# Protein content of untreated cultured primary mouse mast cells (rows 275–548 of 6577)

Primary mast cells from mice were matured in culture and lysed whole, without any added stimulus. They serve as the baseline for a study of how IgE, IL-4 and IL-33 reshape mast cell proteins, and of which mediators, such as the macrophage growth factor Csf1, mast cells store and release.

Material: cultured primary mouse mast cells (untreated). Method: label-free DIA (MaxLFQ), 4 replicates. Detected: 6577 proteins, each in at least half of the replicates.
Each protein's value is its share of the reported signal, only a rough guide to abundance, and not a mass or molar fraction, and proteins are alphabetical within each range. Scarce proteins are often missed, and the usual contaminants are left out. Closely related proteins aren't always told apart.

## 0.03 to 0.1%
- Aacs
- Actr2
- Actr3
- Alyref
- Anxa11
- Apobr
- Arf4
- Atox1
- Atp5o
- Atp5pd
- Banf1
- Bcap31
- Cand1
- Capn1
- Casp3
- Casp6
- Cast
- Cbfa2t3
- Cct4
- Cct6a
- Cd9
- Chchd2
- Cltc
- Cnbp
- Cnpy2
- Coro1b
- Coro1c
- Coro7
- Cox6c
- Creg1
- Cs
- Ctsd
- Ctsz
- Dbnl
- Dctn2
- Ddah2
- Ddx3x
- Diaph1
- Dnajb11
- Dnase2
- Eef1b
- Eef1d
- Eif2s2
- Eif3a
- Eif3g
- Eif4h
- Emilin2
- Erp29
- Esyt1
- Ezr
- Fcer1a
- Fdps
- Fermt3
- Fkbp1a
- Fkbp3
- Fth1
- Fubp1
- Fus
- Glb1
- Gnai2
- Gns
- Gpi
- Gstm1
- H1-3
- Hdac7
- Hk1
- Hnrnpf
- Hnrnpl
- Hnrnpm
- Hsp90aa1
- Idh2
- Il1rl1
- Inpp5d
- Itm2c
- Kit
- Kpnb1
- Lamp1
- Lmnb2
- Macroh2a1
- Man2b1
- Manf
- Map1a
- Mapk3
- Mdh1
- Mdh2
- Mrpl12
- Mtdh
- Ncl
- Nedd8
- P2rx4
- Pa2g4
- Pabpc1
- Pafah1b1
- Pafah1b2
- Pak2
- Pcbp2
- Pcna
- Pdcd6ip
- Pdia4
- Pebp1
- Pgd
- Pgk1
- Pgls
- Plec
- Plgrkt
- Polr2b
- Por
- Prdx6
- Prkar1a
- Prkcsh
- Ptges3
- Ptprc
- Rab10
- Rab11b
- Rab14
- Rab1a
- Rab1b
- Rab44
- Raly
- Rbmx
- Rgs10
- Rgs18
- Rnh1
- Rpl11
- Rpl18
- Rpl21
- Rpl26
- Rpl29
- Rpl30
- Rpl34
- Rpl35
- Rpl36
- Rpl36a
- Rps11
- Rps13
- Rps16
- Rps20
- Rps26
- Rps29
- Rps7
- Rps9
- Rsu1
- Sdcbp
- Septin11
- Septin7
- Septin9
- Set
- Sf1
- Sf3b2
- Skp1
- Slc18a2
- Slc25a24
- Snd1
- Snrnp70
- Snrpd2
- Snrpg
- Sord
- Spcs2
- Sri
- Srsf1
- Srsf3
- Srsf7
- Stim1
- Stx7
- Sumo2
- Tax1bp1
- Ticrr
- Tma7
- Tpm1
- Trmt112
- Tubb2b
- Uba1
- Ube2i
- Ube2l3
- Ube2n
- Usp5
- Vamp3
- Vasp
- Vcl
- Wdr1
- Wipf1
- Ywhab
- Ywhae
- Ywhag
- Ywhah
- Ywhaq

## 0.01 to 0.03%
- Acsf3
- Aga
- Akr1b1
- Akr1c13
- Arhgap18
- Arl8b
- Arpc1b
- Arpc3
- Asph
- Atic
- Btf3l4
- Cadm1
- Capns1
- Capzb
- Cd47
- Clint1
- Cndp2
- Cnn2
- Cst3
- Ctla2a
- Ctsg
- Ddx39b
- Ddx5
- Dlst
- Dock2
- Dok3
- Drap1
- Efhd2
- Eif3c
- Eif4a1
- Eif4g1
- Elob
- Emb
- Ewsr1
- Fyb1
- G3bp1
- Gabarapl2
- Golim4
- Gpx1
- H2ac21
- Hmgn2
- Hnrnpa1
- Hyou1
- Khdrbs1
- Lat
- Lpxn
- Lsm3
- Map1lc3b
- Nasp
- Niban1
- Nono
- Ola1
- Ostf1
- P10404 MLV-related proviral Env polyprotein
- Padi2
- Paip2
- Pfkp
- Plin3
- Prdx5
- Psma5
- Psmc3
- Psmd9
- Ptbp3
- Rack1
- Rad23b
- Rcn1
- Rexo2
- Rhog
- Rpl28
- Rps2
- Rrbp1
- Sash3
- Snrpa
- Snx12
- Snx3
- Srsf6
- St13
- Synrg
- Tars1
- Tmed9
- Tmem9
- Tomm20
- Tpt1
- Txndc17
- Ubxn4
- Vav1
- Was
- Wasf2